**Cer 18:0;O2/26:2**

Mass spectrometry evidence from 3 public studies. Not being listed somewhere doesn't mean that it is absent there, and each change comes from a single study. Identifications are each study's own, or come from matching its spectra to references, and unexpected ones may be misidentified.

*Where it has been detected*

  blood plasma (Homo sapiens) — 1 study
  esophagus (Homo sapiens) — 1 study
  dorsolateral prefrontal cortex (Homo sapiens) — 1 study

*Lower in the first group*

  esophageal adenocarcinoma vs healthy normal esophagus, in esophageal biopsy tissue from patients: 14x (n=10)